# Homo sapiens TNFRSF21 – Tumor necrosis factor receptor superfamily member 21

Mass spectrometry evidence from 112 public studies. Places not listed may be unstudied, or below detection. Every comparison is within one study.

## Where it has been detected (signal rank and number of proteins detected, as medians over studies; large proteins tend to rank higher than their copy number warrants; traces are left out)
- LM2 cells	rank 910 of 7400 (1 study)
- cerebrospinal fluid	rank 370 of 910 (18 studies, middle half 290 to 500)
- bronchoalveolar lavage fluid	rank 1100 of 2000 (1 study)
- VM-Cub-1 cells	rank 1600 of 2400 (1 study)
- RT-112 cells	rank 1800 of 2600 (1 study)
- HPAC cells	rank 3000 of 6100 (1 study)
- Huh7 cells	rank 3900 of 8600 (4 studies, 2700 to 4700)
- AsPC-1 cells	rank 3500 of 6700 (1 study)
- HaCaT cells	rank 3900 of 8400 (1 study)
- A431 cells	rank 3900 of 8000 (2 studies, 2700 to 5200)
- N/TERT-1 keratinocytes	rank 3700 of 6900 (1 study)
- 22Rv1 cells	rank 3200 of 5200 (1 study)
- 1BR3-hTERT cells	rank 3900 of 7400 (1 study)
- PNT1A cells	rank 3400 of 5300 (1 study)
- GAMG cells	rank 4000 of 7400 (1 study)
- Hs 578T cells	rank 3700 of 5800 (1 study)
- PC-3 cells	rank 4000 of 6900 (5 studies, 3200 to 4300)
- SU.86.86 cells	rank 4400 of 7900 (1 study)
- Calu-3 cells (Homo sapiens with Severe acute respiratory syndrome coronavirus 2)	rank 4300 of 7500 (2 studies, 3900 to 4800)
- MFM223 and MDA-MB-231 cells	rank 4200 of 6900 (1 study)
- MDA-MB-231 cells	rank 4200 of 7000 (6 studies, 2900 to 6200)
- HepG2 cells	rank 4200 of 6700 (2 studies, 3400 to 5000)
- HT-29 cells	rank 4600 of 8000 (2 studies, 3800 to 5400)
- Calu-3 cells	rank 4500 of 7400 (2 studies, 4300 to 4700)
- prefrontal cortex	rank 5000 of 8500 (1 study)
- COR-L24 cells	rank 5100 of 8500 (1 study)
- pericytes (Homo sapiens with Severe acute respiratory syndrome coronavirus 2)	rank 4500 of 6500 (1 study)
- pericytes (Homo sapiens with Human immunodeficiency virus 1 with Severe acute respiratory syndrome coronavirus 2)	rank 4500 of 6500 (1 study)
- OECM-1 cells	rank 4700 of 6700 (1 study)
- white matter	rank 4800 of 6900 (1 study)
- HEK293 cells	rank 6200 of 9900 (2 studies, 5700 to 6600)
- 1321N1 cells	rank 6600 of 11000 (1 study)
- MDA-MB-468 cells	rank 7100 of 11000 (1 study)
- HCT116 cells	rank 7500 of 11000 (1 study)

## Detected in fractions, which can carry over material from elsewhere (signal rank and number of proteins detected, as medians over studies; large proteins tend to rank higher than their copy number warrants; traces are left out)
- HaCaT cells, cell surface	rank 170 of 1100 (1 study)
- MDA-MB-231 cells, culture medium	rank 280 of 3000 (1 study)
- cerebrospinal fluid, bead-enriched fraction	rank 180 of 880 (1 study)
- colorectal cancer organoids, culture medium	rank 400 of 3700 (1 study)
- COLO 205 cells, culture medium	rank 320 of 2200 (1 study)
- BxPC-3 cells, culture medium	rank 450 of 2600 (1 study)
- HBEC34-KT cells, culture medium	rank 700 of 5000 (1 study)
- fibroblasts, culture medium	rank 380 of 1300 (1 study)
- HEK293T cells, lysosomes	rank 580 of 2600 (1 study)
- blood plasma, depleted of abundant proteins	rank 540 of 2000 (2 studies, 220 to 850)
- colorectal cancer cell lines, culture medium	rank 780 of 4100 (1 study)
- N/TERT keratinocytes, cell surface	rank 700 of 2800 (1 study)
- SW480 cells, culture medium	rank 1300 of 5100 (1 study)

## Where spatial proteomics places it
- plasma membrane	iNeurons

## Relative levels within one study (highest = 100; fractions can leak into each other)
- pancreas cancer cell lines 100, urinary tract cancer cells 60, thyroid cancer cells 53, biliary tract cancer cell lines 52, down to haematopoietic and lymphoid cancer cell lines 15
- BT-549 cells 100, HCC1937 cells 90, HCC1569 cells 71, HCC1954 cells 69, down to SK-BR-3 cells 29
- SUM149PT cells 100, HCC1143 cells 63, CAL-51 cells 50, BT-20 cells 37, down to MCF7 cells 19
- BT-549 cells 100, HCC1599 cells 87, MDA-MB-231 cells 62, HCC2157 cells 57, down to MDA-MB-453 cells 35
- HPB-ALL cells 100, REH cells 69, COG-LL-332h cells 66, PEER cells 62, down to COG-LL-394h cells 11
- CAL-33 cells 100, SK-N-AS cells 44
- HPAC cells 100, AsPC-1 cells 84, SW1990 cells 9, Panc 10.05 cells 2
- NCI-H1975 cells culture medium 100, NCI-H1437 cells culture medium 32, NCI-H23 cells culture medium 17
- fractions of MDA-MB-231 cells: small extracellular vesicles 100, blebbisomes 70, motile vesicles 35, large extracellular vesicles 18

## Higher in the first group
- long-term zinc treatment vs untreated [human 22Rv1 prostate cancer cells]: 3.2× (n=3)
- myelomeningocele vs healthy fetuses [amniotic fluid supernatant from human fetal pregnancies]: 1.9× (n=18)
- alpha variant SARS-CoV-2 (7 days) vs not infected [human Calu-3 lung adenocarcinoma cells]: 1.6× (n=3)
- interferon gamma (600 ng/ml, 48 h) vs DMSO vehicle control [colorectal cancer patient-derived organoid cells expanded in culture]: 4× (n=3)
- 1% O2 vs 20% O2 for 7 days [primary human coronary artery endothelial cells cultured for 7 days]: quantified only in 1% O2 (n=5)
- STM METTL3 inhibitor vs DMSO [cultured human cells]: 1.6× (n=4)
- embryoid body differentiation vs undifferentiated stem cells [embryoid bodies differentiated from human HS980 embryonic stem cells vs human HS980 embryonic stem cells]: 1.7× (n=3)
- V8 protease (24 h) vs vehicle control [culture medium of human HaCaT keratinocytes]: 2.9× (n=5)
- LYSET knockout vs wild type [lysosomes purified from human HEK293T cells]: 6.2× (n=3)
- testosterone, follistatin and myokine cocktail combined vs untreated [human embryonic stem cell-derived skeletal muscle myotubes (GENEA016 line) differentiated in culture]: 4.3× (n=3)
- follistatin vs untreated [human embryonic stem cell-derived skeletal muscle myotubes (GENEA016 line) differentiated in culture]: 2.9× (n=3)
- LYN knockout vs wild type [secreted proteins in serum-free conditioned medium of human HS-5 bone marrow stromal cells]: quantified only in LYN KO (n=3)
- 1 mM FAC vs untreated [human Huh7 hepatoma cells]: 2× (n=4)
- 10 mM FAC vs untreated [human Huh7 hepatoma cells]: 3.8× (n=4)
- 1 mM FAC with copper vs untreated [human Huh7 hepatoma cells]: 2.2× (n=4)
- 10 mM FAC with copper vs untreated [human Huh7 hepatoma cells]: 3.8× (n=4)
- replicative senescent vs proliferative [NP-40-insoluble fraction of human IMR90 lung fibroblasts]: 4.7× (n=4)
- replicative senescent vs proliferative, both ATP-supplemented [NP-40-insoluble fraction of human IMR90 lung fibroblasts]: 2.6× (n=4)
- replicative senescent vs proliferative [total lysate of human IMR90 lung fibroblasts]: 1.8× (n=4)
- passage 0 vs day 17 of differentiation [human induced pluripotent stem cells differentiated into keratinocytes in culture]: 2.7× (n=5)
- day 7 of differentiation vs day 0 iPSCs [human Ff-I01 iPSCs differentiated into hepatocyte-like cells in 2D culture]: 1.9× (n=3)
- chronic BRAF-inhibitor resistant vs parental, both DMSO-treated [human K029A melanoma cells]: 5.9× (n=3)
- pitavastatin (24 h) vs DMSO, in LacZ-expressing cells [chronically BRAF-inhibitor adapted human K029A melanoma cells]: 1.4× (n=3)
- 100 nM CG-428 (2 h) vs DMSO [human KM-12 colorectal cancer cells]: 1.5× (n=3)
- PLXNB2 siRNA knockdown vs control siRNA, both as clusters [human MDA-MB-231 breast cancer cells]: 2.1× (n=3)
- palbociclib (7 days) vs DMSO, in serum-containing medium [human MDA-MB-231 breast cancer cells]: 2.7× (n=2)
- palbociclib (7 days) vs DMSO, serum-free medium for the last 24 h [human MDA-MB-231 breast cancer cells]: 1.6× (n=3)
- EZH2 inhibitor vs DMSO [human OCI-Ly18 diffuse large B cell lymphoma cells]: 1.9× (n=4)
- DOT1L inhibitor plus EZH2 inhibitor vs DMSO [human OCI-Ly18 diffuse large B cell lymphoma cells]: 1.6× (n=4)
- day 59 duct-like organoids vs day 13 pancreatic progenitors [pancreatic cells differentiated in vitro from human embryonic stem cell line HUES8]: 1.5× (n=3)
- PC3 prostate cancer cells vs benign RWPE-1 cells, both in MEM [human PC3 prostate cancer cells vs human RWPE-1 benign prostate epithelial cells]: 7× (n=3)
- 10 µM TBBPS vs DMSO (4 days) [in vitro differentiated human SGBS adipocytes]: 2.4× (n=4)
- 10 µM TBBPS vs DMSO (8 days) [in vitro differentiated human SGBS adipocytes]: 2.2× (n=4)
- 10 µM TCBPA vs DMSO (8 days) [in vitro differentiated human SGBS adipocytes]: 1.8× (n=4)
- 10 µM TCBPS vs DMSO (8 days) [in vitro differentiated human SGBS adipocytes]: 2.3× (n=4)
- acidic pH 6.4 vs pH 7.4, both in hypoxia [human SW1222 colorectal cancer cells]: 2.5× (n=3)
- chloroquine vs untreated [small extracellular vesicles from human triple-negative breast cancer cells]: 1.8× (n=3)

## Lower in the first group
- vemurafenib (24 h) vs untreated [human A375 melanoma cells]: 1.7× (n=3)
- riboflavin-deficient vs 1 µM riboflavin medium, 144 h [human A375 melanoma cells]: quantified only in riboflavin 144 h (n=5)
- about 31-33 weeks vs about 20 weeks of gestation [albumin-depleted amniotic fluid from pregnant women]: 1.5× (n=7)
- SARS-CoV-2 infection (24 h) vs mock [human Calu-3 cells]: 1.9× (n=3)
- subarachnoid hemorrhage vs control [cerebrospinal fluid from human patients]: 2.1× (n=4)
- covalent PIN1 inhibitor CL41 vs DMSO [cultured human cells]: 1.5× (n=2)
- auxin-induced UPF1 depletion (12 h) vs DMSO [human HCT116 cells with auxin-inducible degron-tagged UPF1]: 2.2× (n=3)
- elesclomol with CuCl2 vs vehicle (DMSO) [human HT-1080 fibrosarcoma cells]: 1.4× (n=3)
- day 1 vs day 0 of neuronal differentiation [H9 human embryonic stem cells differentiating into induced neurons by NGN2 induction]: 1.7× (n=2)
- day 2 vs day 0 of neuronal differentiation [H9 human embryonic stem cells differentiating into induced neurons by NGN2 induction]: 2× (n=2)
- day 4 vs day 0 of neuronal differentiation [H9 human embryonic stem cells differentiating into induced neurons by NGN2 induction]: 1.4× (n=2)
- day 6 vs day 0 of neuronal differentiation [H9 human embryonic stem cells differentiating into induced neurons by NGN2 induction]: 2.2× (n=2); this study has 3 more such comparisons
- pitavastatin plus GGPP vs pitavastatin alone, in BRAF-inhibitor resistant cells [human K029A melanoma cells]: 1.3× (n=3)
- vvDD-IL15 vaccinia virus infection vs mock [human PANC-1 pancreatic carcinoma cells]: 1.6× (n=4)
- vvDD-IL2 vaccinia virus infection vs mock [human PANC-1 pancreatic carcinoma cells]: 1.6× (n=4)
- 5 uM brequinar (7 days) vs DMSO [human PaTu-8902 pancreatic cancer cells]: 1.3× (n=3)

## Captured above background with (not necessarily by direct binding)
- StcE E447D pull-down vs unenriched lysate [StcE E447D mucin pull-downs from human Capan-2 pancreatic cancer cell lysate vs human Capan-2 pancreatic cancer cell lysate]: 7300× (n=3)
- biotinylated glycoproteins vs non-biotinylated background, parental cells [culture medium of human 293T cells]: quantified only in PAR secretome (n=4)
- Flag-UBL3 pull-down vs Flag empty vector [anti-FLAG pull-downs from human MDA-MB-231 cells]: 6.1× (n=3)
- Flag-UBL3 pull-down vs Flag-UBL3 C113/114A mutant pull-down [anti-FLAG pull-downs from human MDA-MB-231 cells]: quantified only in Flag-UBL3 (n=3)

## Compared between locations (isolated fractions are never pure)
- CAF secretome vs colorectal cancer cell secretome [Homo sapiens culture medium]: 1.9× lower (n=9)
- extracellular vesicles vs input CSF [Homo sapiens cerebrospinal fluid]: 6.9× lower (n=2, technical repeats)
- MoVes vs small EVs [extracellular vesicles from human MDA-MB-231 breast cancer cells]: 2.7× lower (n=3)

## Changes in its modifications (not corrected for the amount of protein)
- S521 phosphorylation (O75509): cisplatin for 24 h vs untreated, V5-CT45 cells [human OVCAR5 ovarian cancer cells]: quantified only in CT45 cisplatin 24h (n=4)
- S525 phosphorylation (O75509): cisplatin for 24 h vs untreated, V5-CT45 cells [human OVCAR5 ovarian cancer cells]: quantified only in CT45 cisplatin 24h (n=4)
- S541 phosphorylation (O75509): 10% serum (10 min) vs untreated [human BT-474 cells]: 5.1× higher (n=4)
- S541 phosphorylation (O75509): bFGF (50 ng/ml, 5 min) vs PBS, both with Prostetin pretreatment [human D425 medulloblastoma cells]: 1.4× higher (n=3)
- S541 phosphorylation (O75509): 10% serum (10 min) vs untreated [human DLD-1 cells]: 1.7× higher (n=4)
- S541 phosphorylation (O75509): MRTX1257 (24 h) vs DMSO [human NCI-H358 lung cancer cells]: 2.1× lower (n=4)
- S541 phosphorylation (O75509): 10% serum (10 min) vs untreated [human HaCaT cells]: 3.1× higher (n=4)
- S541 phosphorylation (O75509): Salmonella infection (30 min) vs uninfected [human HCT116 cells]: 2.1× lower (n=3)
- S541 phosphorylation (O75509): Salmonella infection (2 h) vs uninfected [human HCT116 cells]: 1.7× lower (n=3)
- S541 phosphorylation (O75509): 10% serum (10 min) vs untreated [human HepG2 cells]: 1.5× higher (n=4)
- S541 phosphorylation (O75509): 10% serum (10 min) vs untreated [human ML-1 cells]: 1.7× higher (n=4)
- S541 phosphorylation (O75509): lapatinib (24 h) vs DMSO [human OE19 oesophageal adenocarcinoma cells]: 3.7× lower (n=3)
- S541 phosphorylation (O75509): 8 days vs 0 min of differentiation [human pluripotent stem cells differentiating into cerebral organoids]: 1.4× lower (n=4)